== 116 kDa U5 small nuclear ribonucleoprotein component (Dmel\CG4849) in Drosophila melanogaster ==

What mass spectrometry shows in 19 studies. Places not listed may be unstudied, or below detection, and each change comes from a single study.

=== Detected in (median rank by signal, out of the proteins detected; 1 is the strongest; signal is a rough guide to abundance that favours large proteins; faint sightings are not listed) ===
- S2R+ cells	no. 450 of 4200 (1 study)
- embryo	no. 640 of 1600 (1 study)
- S2 cells (Drosophila melanogaster with Cricket paralysis virus)	no. 730 of 1400 (1 study)
- S2 cells	no. 800 of 1400 (1 study)
- midgut	no. 970 of 1900 (2 studies, 590 to 1300)
- prepupa	no. 2000 of 6900 (1 study)
- head	no. 1900 of 5300 (3 studies, 1400 to 2000)
- larva	no. 2100 of 5100 (2 studies)
- testis	no. 3000 of 5700 (1 study)

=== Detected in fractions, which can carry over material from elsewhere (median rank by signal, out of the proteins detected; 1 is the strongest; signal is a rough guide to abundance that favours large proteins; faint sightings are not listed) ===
- embryo, nucleus	no. 270 of 3600 (1 study)
- embryo, nuclear matrix	no. 190 of 1300 (1 study)
- Kc167 cells, nucleus	no. 590 of 3600 (1 study)
- S2 cells, lipid droplets	no. 900 of 4100 (1 study)
- L2-4 cells, chromatin	no. 950 of 3400 (1 study)

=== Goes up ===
- P. entomophila infection (16 h) vs uninfected [dissected guts of adult male Drosophila melanogaster]: 1.6× (n=5)
- P. entomophila infection (16 h) vs uninfected [dissected guts of adult female Drosophila melanogaster]: 2× (n=5)

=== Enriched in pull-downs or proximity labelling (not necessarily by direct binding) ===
- UV crosslinked vs non-crosslinked [oligo-dT polyA+ RNA pull-downs from Drosophila S2 cells]: quantified only in UV (n=3)
- Myc::Ecd wild-type pull-down vs mock [anti-Myc immunoprecipitates from Drosophila melanogaster S2 cells]: 48× (n=4)
- Myc::Ecd del34 pull-down vs mock [anti-Myc immunoprecipitates from Drosophila melanogaster S2 cells]: 52× (n=4)
- SmD3::HA pull-down vs no-tag control [anti-HA pull-downs from wing imaginal discs of third-instar Drosophila melanogaster larvae]: 12× (n=4)